Title: Arfgap1, ADP-ribosylation factor GTPase-activating protein 1, Mus musculus (entries 1 to 178 of 356)

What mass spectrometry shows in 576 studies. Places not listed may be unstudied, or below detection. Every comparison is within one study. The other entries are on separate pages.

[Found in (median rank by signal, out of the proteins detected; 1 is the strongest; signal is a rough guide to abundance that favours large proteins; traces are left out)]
• γδT17 cells [rank 230 of 6100 (1 study)]
• prefrontal cortex [rank 750 of 5600 (4 studies, 450 to 920)]
• Purkinje cells [rank 600 of 2600 (1 study)]
• cerebral cortex [rank 810 of 4500 (15 studies, middle half 720 to 1100)]
• corpus callosum [rank 910 of 5100 (2 studies, 660 to 1100)]
• reticulocytes [rank 560 of 1900 (1 study)]
• brain [rank 870 of 4400 (46 studies, middle half 660 to 1200)]
• frontal cortex [rank 860 of 4200 (3 studies, 720 to 1100)]
• hippocampus [rank 850 of 4100 (43 studies, middle half 660 to 1000)]
• hypothalamus [rank 860 of 3900 (9 studies, middle half 720 to 1100)]
• motor cortex [rank 680 of 2100 (1 study)]
• thalamus [rank 1100 of 5200 (2 studies, 760 to 1400)]
• striatum [rank 1100 of 4900 (10 studies, middle half 810 to 1200)]
• olfactory bulb [rank 920 of 3600 (3 studies, 760 to 1300)]
• skin fibroblasts [rank 1200 of 5400 (1 study)]
• ML-1 cells [rank 1300 of 7000 (1 study)]
• nucleus accumbens [rank 710 of 1900 (3 studies, 640 to 1200)]
• ventral tegmental area [rank 950 of 3200 (1 study)]
• sublingual gland [rank 1000 of 3900 (1 study)]
• cortex [rank 1100 of 4200 (3 studies, 780 to 2600)]
• dentate gyrus [rank 1100 of 3800 (2 studies)]
• caudate putamen [rank 660 of 1500 (1 study)]
• E0771 cells [rank 1400 of 6000 (1 study)]
• B16-F10 cells [rank 1600 of 7400 (1 study)]
• lung fibroblasts [rank 1600 of 7100 (1 study)]
• pancreatic islets [rank 1600 of 7200 (4 studies, 1000 to 2100)]
• calvarial osteoblasts [rank 1300 of 4800 (1 study)]
• spermatogonia [rank 1400 of 5900 (2 studies, 1400 to 1500)]
• medial forebrain bundle [rank 740 of 1500 (1 study)]
• cerebellum [rank 1200 of 3600 (11 studies, middle half 960 to 1400)]
• mast cells [rank 1600 of 6600 (1 study)]
• pericytes [rank 1400 of 5000 (1 study)]
• spermatocytes [rank 1600 of 7000 (1 study)]
• Th17 cells [rank 1500 of 6000 (1 study)]
• midbrain [rank 1400 of 5100 (1 study)]
• Paneth cells [rank 1400 of 4600 (1 study)]
• cortical astrocytes [rank 1600 of 6500 (1 study)]
• femur [rank 1600 of 6200 (1 study)]
• spinal cord stem cell cultures [rank 1500 of 4900 (1 study)]
• Paneth cells (Mus musculus with Salmonella enterica) [rank 1400 of 4600 (1 study)]
• GT1-7 cells [rank 1300 of 3700 (1 study)]
• left atrium [rank 1500 of 5500 (1 study)]
• forebrain [rank 1400 of 4700 (2 studies, 1100 to 1800)]
• submandibular gland [rank 1400 of 3900 (1 study)]
• RAW264.7 cells [rank 1500 of 4900 (3 studies, 1000 to 2600)]
• ovary [rank 1800 of 6900 (2 studies, 690 to 3000)]
• hippocampal CA pyramidal cell layer [rank 1400 of 3800 (1 study)]
• cultured microglia [rank 1900 of 7000 (1 study)]
• ventral mesencephalon [rank 870 of 1500 (1 study)]
• B16 cells [rank 1700 of 5600 (1 study)]
• IMG microglial cells [rank 2000 of 7700 (2 studies, 1800 to 2300)]
• brainstem [rank 1600 of 5000 (2 studies, 1400 to 1800)]
• pancreas [rank 1900 of 7000 (3 studies, 1200 to 2400)]
• retinal progenitor cells [rank 1600 of 4700 (1 study)]
• dentate gyrus granule cell layer [rank 1400 of 3700 (1 study)]
• Th2 cells [rank 2000 of 7200 (2 studies, 1900 to 2100)]
• retina [rank 1600 of 4500 (12 studies, middle half 1400 to 2000)]
• LLC cells [rank 1800 of 5500 (1 study)]
• BV-2 cells [rank 1900 of 6100 (4 studies, 1500 to 2500)]
• MH22a cells [rank 1900 of 6300 (1 study)]
• fibroblasts [rank 2000 of 6400 (2 studies, 1400 to 2600)]
• large intestine [rank 2100 of 7300 (1 study)]
• thoracic aorta [rank 2200 of 7900 (1 study)]
• B cells [rank 2100 of 6800 (2 studies, 1800 to 2300)]
• right atrium [rank 1800 of 5500 (1 study)]
• KPK cells [rank 1500 of 3700 (1 study)]
• tenocytes [rank 2000 of 6200 (1 study)]
• 3T3-L1 adipocytes [rank 1400 of 3000 (1 study)]
• medial prefrontal cortex [rank 1200 of 2400 (1 study)]
• lung adenocarcinoma cells [rank 1900 of 5500 (1 study)]
• liver sinusoidal endothelial cells [rank 2000 of 6500 (1 study)]
• cultured hippocampal neurons [rank 1700 of 4400 (1 study)]
• forearm bone [rank 2100 of 6400 (1 study)]
• Hepa 1-6 cells [rank 2000 of 6100 (2 studies, 1900 to 2200)]
• pelvis [rank 2000 of 6100 (1 study)]
• iKras PDAC cells [rank 1900 of 5100 (1 study)]
• C2C12 cells [rank 2200 of 7200 (1 study)]
• pancreatic cancer organoids [rank 1900 of 5100 (1 study)]
• N9 microglia [rank 2100 of 6300 (1 study)]
• MIN6 cells [rank 2000 of 5600 (2 studies, 1600 to 2400)]
• cortical neurons (Mus musculus with West Nile virus) [rank 1800 of 4800 (1 study)]
• blood myeloid cells [rank 2100 of 6000 (1 study)]
• T cells [rank 2200 of 6800 (2 studies, 1600 to 2900)]
• NCU10K cells [rank 1600 of 3600 (1 study)]
• small cell lung cancer cells [rank 2100 of 5700 (1 study)]
• hepatoma cells [rank 2600 of 8600 (1 study)]
• neocortex [rank 2000 of 5100 (1 study)]
• KP-1 cells [rank 1700 of 3600 (1 study)]
• epididymal white adipose tissue [rank 2100 of 5500 (4 studies, 1300 to 3700)]
• embryonic fibroblasts [rank 2100 of 5500 (23 studies, middle half 1600 to 2400)]
• bone marrow inflammatory monocytes [rank 2300 of 6700 (1 study)]
• lung neutrophils [rank 1700 of 3800 (1 study)]
• induced regulatory T cells [rank 1700 of 3800 (1 study)]
• bone marrow-derived macrophages [rank 2300 of 6200 (7 studies, 1600 to 3400)]
• spleen T cells [rank 1600 of 3300 (1 study)]
• Ba/F3 cells [rank 2200 of 5700 (1 study)]
• hippocampal neurons [rank 2400 of 7300 (2 studies, 1900 to 3000)]
• kidney medullary cells [rank 1900 of 4200 (1 study)]
• nucleus pulposus [rank 1900 of 4300 (1 study)]
• NIH-3T3 cells [rank 2200 of 5700 (5 studies, 1400 to 3800)]
• small intestine [rank 2100 of 5200 (1 study)]
• blood progenitor cells [rank 2600 of 8300 (1 study)]
• bone marrow neutrophils [rank 1900 of 4000 (3 studies, 1600 to 2300)]
• intestine [rank 2600 of 7600 (3 studies, 1400 to 4400)]
• primary neurons [rank 2800 of 9200 (1 study)]
• liver endothelial cells [rank 1900 of 4100 (1 study)]
• abscess interface (Mus musculus with Staphylococcus aureus) [rank 1400 of 2200 (1 study)]
• colon [rank 2800 of 8800 (3 studies, 2400 to 3600)]
• intestinal crypts [rank 1900 of 4100 (1 study)]
• hippocampal graft (Homo sapiens with Mus musculus) [rank 2600 of 7600 (1 study)]
• Hoxb8-derived macrophages [rank 2100 of 5100 (2 studies, 2000 to 2300)]
• lineage-negative bone marrow cells [rank 1900 of 4000 (1 study)]
• CD8+ T cells [rank 2500 of 6700 (12 studies, middle half 1800 to 3000)]
• NSC-34 cells [rank 2400 of 6300 (1 study)]
• bEnd.3 cells [rank 2200 of 5300 (2 studies, 2100 to 2300)]
• bone marrow [rank 2700 of 7600 (2 studies, 2400 to 2900)]
• posterior presomitic mesoderm [rank 2600 of 7400 (1 study)]
• gastric epithelial cells [rank 2000 of 4400 (1 study)]
• embryonic cerebral cortex [rank 2400 of 6200 (2 studies, 1900 to 2900)]
• spinal cord [rank 1800 of 3300 (5 studies, 1300 to 2100)]
• colon epithelium (Mus musculus with Citrobacter rodentium) [rank 2500 of 6300 (1 study)]
• Hoxb8-derived neutrophils [rank 2000 of 3900 (1 study)]
• LM3 cells [rank 2400 of 5800 (1 study)]
• podocytes [rank 2700 of 7400 (1 study)]
• astrocytes [rank 2600 of 6800 (2 studies, 2300 to 2900)]
• embryo head [rank 2700 of 7400 (1 study)]
• kidney [rank 2600 of 6600 (13 studies, middle half 2400 to 3400)]
• renal proximal tubule cells [rank 1400 of 2000 (1 study)]
• cancer-associated fibroblasts [rank 2300 of 5500 (1 study)]
• kidney abscess (Mus musculus with Staphylococcus aureus) [rank 1400 of 2100 (1 study)]
• cortical neurons [rank 2300 of 5500 (7 studies, 1400 to 3300)]
• lens [rank 1800 of 3100 (2 studies, 1700 to 1900)]
• gonadal adipose tissue [rank 2600 of 6400 (1 study)]
• diaphragm [rank 2500 of 6100 (1 study)]
• colon epithelial cells [rank 2400 of 5800 (4 studies, 1400 to 2800)]
• somites [rank 2800 of 7500 (1 study)]
• mammary tumor cells [rank 1700 of 2800 (2 studies, 1600 to 1800)]
• spleen [rank 2600 of 6600 (11 studies, middle half 2200 to 3200)]
• cortico-hippocampal neurons [rank 2000 of 3800 (1 study)]
• Hoxb8 progenitor cells [rank 2200 of 4800 (1 study)]
• neural retina [rank 2600 of 6200 (2 studies, 2000 to 3100)]
• anterior presomitic mesoderm [rank 2800 of 7500 (1 study)]
• blastocyst [rank 2300 of 5200 (2 studies, 2200 to 2500)]
• neural progenitor cells [rank 2200 of 4600 (2 studies, 1600 to 2800)]
• Pfa1 embryonic fibroblasts [rank 1700 of 2800 (1 study)]
• mIMCD-3 cells [rank 2300 of 5100 (2 studies, 2000 to 2700)]
• C2C12 myotubes [rank 2000 of 3800 (3 studies, 1800 to 2200)]
• neural stem cells [rank 2100 of 4000 (3 studies, 2100 to 2300)]
• MutuDC cells [rank 2700 of 6400 (1 study)]
• visceral adipose tissue [rank 2600 of 6300 (2 studies, 2100 to 3200)]
• BMA3.1A7 cells [rank 2500 of 5500 (1 study)]
• primary myoblasts [rank 2400 of 5000 (2 studies, 1900 to 2800)]
• mixed forebrain culture [rank 1900 of 3300 (1 study)]
• natural killer cells [rank 2300 of 4600 (2 studies, 2000 to 2500)]
• cytotoxic T cells [rank 2700 of 6600 (5 studies, 2600 to 3400)]
• embryo [rank 2600 of 5700 (1 study)]
• brain endothelial cells [rank 2500 of 5500 (1 study)]
• pancreatic epithelial cells [rank 2500 of 5400 (1 study)]
• Neuro-2a cells [rank 2900 of 7200 (2 studies, 2800 to 3000)]
• heart [rank 2300 of 4500 (16 studies, middle half 1900 to 3000)]
• heart left ventricle [rank 2400 of 5000 (3 studies, 1500 to 2400)]
• left ventricle [rank 2400 of 4800 (3 studies, 1500 to 3200)]
• immortalized bone marrow-derived macrophages [rank 2300 of 4400 (5 studies, 1700 to 2700)]
• MPC3 cells [rank 1700 of 2500 (1 study)]
• muscle-tendon junction [rank 2000 of 3400 (1 study)]
• microglia [rank 2800 of 6300 (7 studies, 1300 to 3600)]
• liver [rank 2600 of 5300 (58 studies, middle half 2000 to 3100)]
• peritoneal macrophages [rank 2900 of 6800 (1 study)]
• head [rank 2700 of 5800 (1 study)]
• sciatic nerve [rank 2800 of 6400 (5 studies, 1700 to 4400)]
• CD4+ T cells [rank 3000 of 7100 (7 studies, 1600 to 3700)]
• CGR8 cells [rank 2700 of 6000 (1 study)]
• peritoneal exudate cells [rank 2400 of 4700 (1 study)]
• spinal cord neural stem cells [rank 2600 of 5400 (1 study)]
• skin [rank 2600 of 5500 (2 studies, 1300 to 3900)]
• gonadal white adipocytes [rank 3100 of 7600 (1 study)]
• granulosa cells [rank 2000 of 3200 (1 study)]
• muscle [rank 2100 of 3500 (1 study)]